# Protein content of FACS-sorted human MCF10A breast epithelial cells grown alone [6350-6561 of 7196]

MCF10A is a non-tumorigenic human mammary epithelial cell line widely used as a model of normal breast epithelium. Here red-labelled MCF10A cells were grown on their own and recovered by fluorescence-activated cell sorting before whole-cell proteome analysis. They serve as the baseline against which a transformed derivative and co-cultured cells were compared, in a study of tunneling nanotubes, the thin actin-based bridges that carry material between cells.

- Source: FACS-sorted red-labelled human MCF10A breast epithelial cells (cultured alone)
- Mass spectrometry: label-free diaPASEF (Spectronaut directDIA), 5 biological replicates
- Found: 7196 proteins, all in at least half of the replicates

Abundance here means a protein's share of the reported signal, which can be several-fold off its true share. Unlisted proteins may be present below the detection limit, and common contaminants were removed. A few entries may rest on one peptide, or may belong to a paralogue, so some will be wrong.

| rank | symbol | name | amount (ppm) | detected in |
| --- | --- | --- | --- | --- |
| 6350 | PXDN | Peroxidasin homolog | 6.1 | 5/5 |
| 6351 | PEA15 | Astrocytic phosphoprotein PEA-15 | 6.1 | 5/5 |
| 6352 | MID1IP1 | Mid1-interacting protein 1 | 6.1 | 5/5 |
| 6353 | PTPRM | Receptor-type tyrosine-protein phosphatase mu | 6.1 | 5/5 |
| 6354 | PIK3R2 | Phosphatidylinositol 3-kinase regulatory subunit beta | 6 | 3/5 |
| 6355 | TRIM38 | E3 ubiquitin-protein ligase TRIM38 | 6 | 5/5 |
| 6356 | APTX | Aprataxin | 6 | 5/5 |
| 6357 | KRIT1 | Krev interaction trapped protein 1 | 6 | 5/5 |
| 6358 | GNG12 | Guanine nucleotide-binding protein G(I)/G(S)/G(O) subunit gamma-12 | 6 | 5/5 |
| 6359 | SLC22A11 | Solute carrier family 22 member 11 | 6 | 4/5 |
| 6360 | SLC35A3 | UDP-N-acetylglucosamine transporter | 6 | 5/5 |
| 6361 | DDHD1 | Phospholipase DDHD1 | 6 | 5/5 |
| 6362 | GID4 | Glucose-induced degradation protein 4 homolog | 6 | 5/5 |
| 6363 | ACTR6 | Actin-related protein 6 | 6 | 5/5 |
| 6364 | POMT2 | Protein O-mannosyl-transferase 2 | 6 | 5/5 |
| 6365 | MON1A | Vacuolar fusion protein MON1 homolog A | 6 | 5/5 |
| 6366 | PAG1 | Phosphoprotein associated with glycosphingolipid-enriched microdomains 1 | 6 | 5/5 |
| 6367 | ZHX2 | Zinc fingers and homeoboxes protein 2 | 6 | 5/5 |
| 6368 | TSC22D2 | TSC22 domain family protein 2 | 6 | 5/5 |
| 6369 | MBP | Myelin basic protein | 6 | 5/5 |
| 6370 | STK38L | Serine/threonine-protein kinase 38-like | 6 | 5/5 |
| 6371 | TGFBR2 | TGF-beta receptor type-2 | 6 | 3/5 |
| 6372 | AFF1 | AF4/FMR2 family member 1 | 6 | 5/5 |
| 6373 | LENG8 | Leukocyte receptor cluster member 8 | 6 | 5/5 |
| 6374 | KDM4C | Lysine-specific demethylase 4C | 6 | 5/5 |
| 6375 | MMADHC | Cobalamin trafficking protein CblD | 6 | 5/5 |
| 6376 | THBS1 | Thrombospondin-1 | 6 | 3/5 |
| 6377 | TPCN2 | Two pore channel protein 2 | 6 | 5/5 |
| 6378 | DPY19L3 | Protein C-mannosyl-transferase DPY19L3 | 6 | 3/5 |
| 6379 | NOTCH1 | Neurogenic locus notch homolog protein 1 | 5.9 | 5/5 |
| 6380 | TTC7A | Tetratricopeptide repeat protein 7A | 5.9 | 5/5 |
| 6381 | LSM11 | U7 snRNA-associated Sm-like protein LSm11 | 5.9 | 5/5 |
| 6382 | ITM2C | Integral membrane protein 2C | 5.9 | 4/5 |
| 6383 | UBE2J1 | Ubiquitin-conjugating enzyme E2 J1 | 5.9 | 5/5 |
| 6384 | TBC1D1 | TBC1 domain family member 1 | 5.9 | 5/5 |
| 6385 | NEU3 | Sialidase-3 | 5.9 | 5/5 |
| 6386 | IQGAP3 | Ras GTPase-activating-like protein IQGAP3 | 5.9 | 5/5 |
| 6387 | HOMER1 | Homer protein homolog 1 | 5.9 | 5/5 |
| 6388 | KIFC1 | Kinesin-like protein KIFC1 | 5.9 | 5/5 |
| 6389 | SHROOM2 | Protein Shroom2 | 5.9 | 5/5 |
| 6390 | BAG4 | BAG family molecular chaperone regulator 4 | 5.9 | 5/5 |
| 6391 | PLAU | Urokinase-type plasminogen activator | 5.9 | 4/5 |
| 6392 | FBLN1 | Fibulin-1 | 5.9 | 5/5 |
| 6393 | BMPR1B/BMPR1A | Bone morphogenetic protein receptor type-1B | 5.9 | 3/5 |
| 6394 | GATC | Glutamyl-tRNA(Gln) amidotransferase subunit C, mitochondrial | 5.9 | 5/5 |
| 6395 | ANKRD10 | Ankyrin repeat domain-containing protein 10 | 5.9 | 4/5 |
| 6396 | TRAF5 | TNF receptor-associated factor 5 | 5.9 | 5/5 |
| 6397 | OFD1 | Centriole and centriolar satellite protein OFD1 | 5.9 | 5/5 |
| 6398 | SYN3 | Synapsin-3 | 5.9 | 5/5 |
| 6399 | GPR180 | Integral membrane protein GPR180 | 5.9 | 5/5 |
| 6400 | TNFAIP3 | Tumor necrosis factor alpha-induced protein 3 | 5.9 | 5/5 |
| 6401 | CASKIN2 | Caskin-2 | 5.9 | 5/5 |
| 6402 | USP43 | Ubiquitin carboxyl-terminal hydrolase 43 | 5.9 | 5/5 |
| 6403 | PEDS1 | Plasmanylethanolamine desaturase 1 | 5.9 | 5/5 |
| 6404 | ATP7A | Copper-transporting ATPase 1 | 5.9 | 4/5 |
| 6405 | FOXO1 | Forkhead box protein O1 | 5.9 | 5/5 |
| 6406 | C5orf24 | UPF0461 protein C5orf24 | 5.9 | 5/5 |
| 6407 | KBTBD6 | Kelch repeat and BTB domain-containing protein 6 | 5.9 | 4/5 |
| 6408 | STXBP4 | Syntaxin-binding protein 4 | 5.9 | 5/5 |
| 6409 | MKNK1 | MAP kinase-interacting serine/threonine-protein kinase 1 | 5.9 | 5/5 |
| 6410 | HOXA5 | Homeobox protein Hox-A5 | 5.9 | 5/5 |
| 6411 | RPS6KC1 | Ribosomal protein S6 kinase delta-1 | 5.8 | 5/5 |
| 6412 | TMBIM6 | Bax inhibitor 1 | 5.8 | 5/5 |
| 6413 | CKAP2 | Cytoskeleton-associated protein 2 | 5.8 | 5/5 |
| 6414 | DCP2 | m7GpppN-mRNA hydrolase | 5.8 | 4/5 |
| 6415 | MPV17L2 | Mpv17-like protein 2 | 5.8 | 3/5 |
| 6416 | PLLP | Plasmolipin | 5.8 | 5/5 |
| 6417 | BANP | Protein BANP | 5.8 | 5/5 |
| 6418 | MOB3A | MOB kinase activator 3A | 5.8 | 5/5 |
| 6419 | XPA | DNA repair protein complementing XP-A cells | 5.8 | 5/5 |
| 6420 | TDRKH | Tudor and KH domain-containing protein | 5.8 | 5/5 |
| 6421 | ARHGEF11 | Rho guanine nucleotide exchange factor 11 | 5.8 | 5/5 |
| 6422 | HS6ST2 | Heparan-sulfate 6-O-sulfotransferase 2 | 5.8 | 4/5 |
| 6423 | TNFRSF10D | Tumor necrosis factor receptor superfamily member 10D | 5.8 | 5/5 |
| 6424 | FARP2 | FERM, ARHGEF and pleckstrin domain-containing protein 2 | 5.8 | 5/5 |
| 6425 | ST3GAL4 | CMP-N-acetylneuraminate-beta-galactosamide-alpha-2,3-sialyltransferase 4 | 5.8 | 5/5 |
| 6426 | TFE3 | Transcription factor E3 | 5.8 | 5/5 |
| 6427 | PAN3 | PAN2-PAN3 deadenylation complex subunit PAN3 | 5.8 | 5/5 |
| 6428 | RFK | Riboflavin kinase | 5.8 | 5/5 |
| 6429 | TFPT | TCF3 fusion partner | 5.8 | 5/5 |
| 6430 | FAM76A | Protein FAM76A | 5.8 | 5/5 |
| 6431 | NMT2 | Glycylpeptide N-tetradecanoyltransferase 2 | 5.8 | 5/5 |
| 6432 | SMOC1 | SPARC-related modular calcium-binding protein 1 | 5.8 | 4/5 |
| 6433 | NEO1 | Neogenin | 5.8 | 5/5 |
| 6434 | ZBTB40 | Zinc finger and BTB domain-containing protein 40 | 5.7 | 5/5 |
| 6435 | NEMP2 | Nuclear envelope integral membrane protein 2 | 5.7 | 4/5 |
| 6436 | NTHL1 | Endonuclease III-like protein 1 | 5.7 | 5/5 |
| 6437 | ZMAT3 | Zinc finger matrin-type protein 3 | 5.7 | 5/5 |
| 6438 | PSD3 | PH and SEC7 domain-containing protein 3 | 5.7 | 4/5 |
| 6439 | MAF1 | Repressor of RNA polymerase III transcription MAF1 homolog | 5.7 | 5/5 |
| 6440 | NEB | Nebulin | 5.7 | 5/5 |
| 6441 | PRMT9 | Protein arginine N-methyltransferase 9 | 5.7 | 5/5 |
| 6442 | NFKBIB | NF-kappa-B inhibitor beta | 5.7 | 5/5 |
| 6443 | AP4B1 | AP-4 complex subunit beta-1 | 5.7 | 5/5 |
| 6444 | TMEM39B | Transmembrane protein 39B | 5.7 | 4/5 |
| 6445 | FAM120C | Constitutive coactivator of PPAR-gamma-like protein 2 | 5.7 | 5/5 |
| 6446 | DHDDS | Dehydrodolichyl diphosphate synthase complex subunit DHDDS | 5.7 | 4/5 |
| 6447 | TASOR2 | Protein TASOR 2 | 5.7 | 5/5 |
| 6448 | ADCY7 | Adenylate cyclase type 7 | 5.7 | 4/5 |
| 6449 | TANC2 | Protein TANC2 | 5.7 | 5/5 |
| 6450 | PKN1 | Serine/threonine-protein kinase N1 | 5.7 | 5/5 |
| 6451 | TMEM259 | Membralin | 5.7 | 5/5 |
| 6452 | UBL7 | Ubiquitin-like protein 7 | 5.7 | 5/5 |
| 6453 | TRAF7 | E3 ubiquitin-protein ligase TRAF7 | 5.7 | 5/5 |
| 6454 | OSBP2 | Oxysterol-binding protein 2 | 5.7 | 3/5 |
| 6455 | SLBP | Histone RNA hairpin-binding protein | 5.7 | 5/5 |
| 6456 | MT1E | Metallothionein-1E | 5.7 | 5/5 |
| 6457 | TRAF3IP2 | E3 ubiquitin ligase TRAF3IP2 | 5.6 | 5/5 |
| 6458 | AFAP1L1 | Actin filament-associated protein 1-like 1 | 5.6 | 5/5 |
| 6459 | AZI2 | 5-azacytidine-induced protein 2 | 5.6 | 5/5 |
| 6460 | HMGXB3 | HMG domain-containing protein 3 | 5.6 | 5/5 |
| 6461 | CWC25 | Pre-mRNA-splicing factor CWC25 homolog | 5.6 | 5/5 |
| 6462 | QSER1 | Glutamine and serine-rich protein 1 | 5.6 | 5/5 |
| 6463 | SDCCAG8 | Serologically defined colon cancer antigen 8 | 5.6 | 3/5 |
| 6464 | RFX5 | DNA-binding protein RFX5 | 5.6 | 5/5 |
| 6465 | EML1 | Echinoderm microtubule-associated protein-like 1 | 5.6 | 5/5 |
| 6466 | SMIM26 | Small integral membrane protein 26 | 5.6 | 3/5 |
| 6467 | MGAT4B | Alpha-1,3-mannosyl-glycoprotein 4-beta-N-acetylglucosaminyltransferase B | 5.6 | 5/5 |
| 6468 | SIRPA | Tyrosine-protein phosphatase non-receptor type substrate 1 | 5.6 | 5/5 |
| 6469 | RBKS | Ribokinase | 5.6 | 5/5 |
| 6470 | KDM3A | Lysine-specific demethylase 3A | 5.6 | 4/5 |
| 6471 | BLTP3A | Bridge-like lipid transfer protein family member 3A | 5.6 | 5/5 |
| 6472 | TUBGCP6 | Gamma-tubulin complex component 6 | 5.6 | 5/5 |
| 6473 | POLR2J/POLR2J2/POLR2J3 | DNA-directed RNA polymerase II subunit RPB11-a | 5.6 | 5/5 |
| 6474 | CNST | Consortin | 5.6 | 4/5 |
| 6475 | CHDH | Choline dehydrogenase, mitochondrial | 5.6 | 5/5 |
| 6476 | ZNF280D | Zinc finger protein 280D | 5.6 | 5/5 |
| 6477 | GPAM | Glycerol-3-phosphate acyltransferase 1, mitochondrial | 5.6 | 5/5 |
| 6478 | TLE2 | Transducin-like enhancer protein 2 | 5.6 | 3/5 |
| 6479 | LATS2 | Serine/threonine-protein kinase LATS2 | 5.5 | 5/5 |
| 6480 | ORC1 | Origin recognition complex subunit 1 | 5.5 | 5/5 |
| 6481 | PRPF18 | Pre-mRNA-splicing factor 18 | 5.5 | 5/5 |
| 6482 | RAD17 | Cell cycle checkpoint protein RAD17 | 5.5 | 5/5 |
| 6483 | RECQL5 | ATP-dependent DNA helicase Q5 | 5.5 | 5/5 |
| 6484 | LSM10 | U7 snRNA-associated Sm-like protein LSm10 | 5.5 | 4/5 |
| 6485 | SNX30 | Sorting nexin-30 | 5.5 | 5/5 |
| 6486 | RAD54L2 | Helicase ARIP4 | 5.5 | 4/5 |
| 6487 | UXT | Protein UXT | 5.5 | 5/5 |
| 6488 | EPHB2 | Ephrin type-B receptor 2 | 5.5 | 5/5 |
| 6489 | SENP6 | Sentrin-specific protease 6 | 5.5 | 5/5 |
| 6490 | P4HTM | Transmembrane prolyl 4-hydroxylase | 5.5 | 4/5 |
| 6491 | DCUN1D3 | DCN1-like protein 3 | 5.5 | 5/5 |
| 6492 | ZFP36L2 | mRNA decay activator protein ZFP36L2 | 5.5 | 5/5 |
| 6493 | ARFRP1 | ADP-ribosylation factor-related protein 1 | 5.5 | 5/5 |
| 6494 | KDM4A | Lysine-specific demethylase 4A | 5.5 | 5/5 |
| 6495 | POSTN | Periostin | 5.5 | 4/5 |
| 6496 | CD320 | CD320 antigen | 5.5 | 3/5 |
| 6497 | CLOCK | Circadian locomoter output cycles protein kaput | 5.5 | 5/5 |
| 6498 | RASAL2 | Ras GTPase-activating protein nGAP | 5.5 | 5/5 |
| 6499 | HERC1 | Probable E3 ubiquitin-protein ligase HERC1 | 5.4 | 5/5 |
| 6500 | DNAAF2 | Protein kintoun | 5.4 | 5/5 |
| 6501 | MANSC1 | MANSC domain-containing protein 1 | 5.4 | 5/5 |
| 6502 | FIG4 | Polyphosphoinositide phosphatase | 5.4 | 5/5 |
| 6503 | CBX2 | Chromobox protein homolog 2 | 5.4 | 5/5 |
| 6504 | EYA3 | Protein phosphatase EYA3 | 5.4 | 5/5 |
| 6505 | PIAS4 | E3 SUMO-protein ligase PIAS4 | 5.4 | 5/5 |
| 6506 | VRK2 | Serine/threonine-protein kinase VRK2 | 5.4 | 5/5 |
| 6507 | FAM117B | Protein FAM117B | 5.4 | 5/5 |
| 6508 | SHCBP1 | SHC SH2 domain-binding protein 1 | 5.4 | 3/5 |
| 6509 | GDAP2 | Ganglioside-induced differentiation-associated protein 2 | 5.4 | 5/5 |
| 6510 | MINDY1 | Ubiquitin carboxyl-terminal hydrolase MINDY-1 | 5.4 | 5/5 |
| 6511 | CLGN | Calmegin | 5.4 | 5/5 |
| 6512 | UNC13B | Protein unc-13 homolog B | 5.4 | 4/5 |
| 6513 | DYNC2H1 | Cytoplasmic dynein 2 heavy chain 1 | 5.4 | 5/5 |
| 6514 | SLC22A4 | Solute carrier family 22 member 4 | 5.4 | 4/5 |
| 6515 | BAP1 | Ubiquitin carboxyl-terminal hydrolase BAP1 | 5.4 | 5/5 |
| 6516 | IFRD1 | Interferon-related developmental regulator 1 | 5.4 | 4/5 |
| 6517 | AMBRA1 | Activating molecule in BECN1-regulated autophagy protein 1 | 5.4 | 5/5 |
| 6518 | CYP4F11 | Cytochrome P450 4F11 | 5.4 | 5/5 |
| 6519 | LCP1 | Plastin-2 | 5.4 | 5/5 |
| 6520 | HCFC2 | Host cell factor 2 | 5.4 | 5/5 |
| 6521 | IRF4 | Interferon regulatory factor 4 | 5.3 | 3/5 |
| 6522 | KLHL7 | Kelch-like protein 7 | 5.3 | 5/5 |
| 6523 | TMEM40 | Transmembrane protein 40 | 5.3 | 5/5 |
| 6524 | GAREM1 | GRB2-associated and regulator of MAPK protein 1 | 5.3 | 4/5 |
| 6525 | CTDNEP1 | CTD nuclear envelope phosphatase 1 | 5.3 | 5/5 |
| 6526 | PRKRIP1 | PRKR-interacting protein 1 | 5.3 | 5/5 |
| 6527 | ZBTB47/ZNF652 | Zinc finger and BTB domain-containing protein 47 | 5.3 | 5/5 |
| 6528 | RRN3 | RNA polymerase I-specific transcription initiation factor RRN3 | 5.3 | 5/5 |
| 6529 | ABCA2 | ATP-binding cassette sub-family A member 2 | 5.3 | 5/5 |
| 6530 | NAF1 | H/ACA ribonucleoprotein complex non-core subunit NAF1 | 5.3 | 5/5 |
| 6531 | LZTR1 | Leucine-zipper-like transcriptional regulator 1 | 5.3 | 5/5 |
| 6532 | LMBRD2 | G-protein coupled receptor-associated protein LMBRD2 | 5.3 | 4/5 |
| 6533 | AHDC1 | Transcription factor Gibbin | 5.3 | 5/5 |
| 6534 | NAGLU | Alpha-N-acetylglucosaminidase | 5.3 | 5/5 |
| 6535 | H2AC4/H2AC25 | Histone H2A type 1-B/E | 5.3 | 5/5 |
| 6536 | TRAM2 | Translocating chain-associated membrane protein 2 | 5.3 | 5/5 |
| 6537 | SINHCAF | SIN3-HDAC complex-associated factor | 5.3 | 5/5 |
| 6538 | SLC17A5 | Sialin | 5.3 | 5/5 |
| 6539 | CDCA8 | Borealin | 5.3 | 4/5 |
| 6540 | ZGPAT | Zinc finger CCCH-type with G patch domain-containing protein | 5.3 | 5/5 |
| 6541 | GLIPR1 | Glioma pathogenesis-related protein 1 | 5.3 | 5/5 |
| 6542 | IFT172 | Intraflagellar transport protein 172 homolog | 5.3 | 5/5 |
| 6543 | SUCO | SUN domain-containing ossification factor | 5.3 | 5/5 |
| 6544 | MAPKAPK5 | MAP kinase-activated protein kinase 5 | 5.3 | 5/5 |
| 6545 | CYP20A1 | Cytochrome P450 20A1 | 5.3 | 5/5 |
| 6546 | KLF13 | Krueppel-like factor 13 | 5.3 | 5/5 |
| 6547 | SH3BP5L | SH3 domain-binding protein 5-like | 5.3 | 5/5 |
| 6548 | GDF15 | Growth/differentiation factor 15 | 5.3 | 3/5 |
| 6549 | PPP1R11 | E3 ubiquitin-protein ligase PPP1R11 | 5.3 | 5/5 |
| 6550 | SCYL3 | Protein-associating with the carboxyl-terminal domain of ezrin | 5.3 | 4/5 |
| 6551 | KIF20A | Kinesin-like protein KIF20A | 5.3 | 4/5 |
| 6552 | GINS3 | DNA replication complex GINS protein PSF3 | 5.2 | 5/5 |
| 6553 | ATP9A | Probable phospholipid-transporting ATPase IIA | 5.2 | 5/5 |
| 6554 | ZNF428 | Zinc finger protein 428 | 5.2 | 5/5 |
| 6555 | EEF2K | Eukaryotic elongation factor 2 kinase | 5.2 | 5/5 |
| 6556 | CAMSAP3 | Calmodulin-regulated spectrin-associated protein 3 | 5.2 | 5/5 |
| 6557 | MLLT6 | Protein AF-17 | 5.2 | 5/5 |
| 6558 | EXT2 | Exostosin-2 | 5.2 | 4/5 |
| 6559 | DCBLD2 | Discoidin, CUB and LCCL domain-containing protein 2 | 5.2 | 5/5 |
| 6560 | DES | Desmin | 5.2 | 4/5 |
| 6561 | PIGM | GPI alpha-1,4-mannosyltransferase I, catalytic subunit | 5.2 | 5/5 |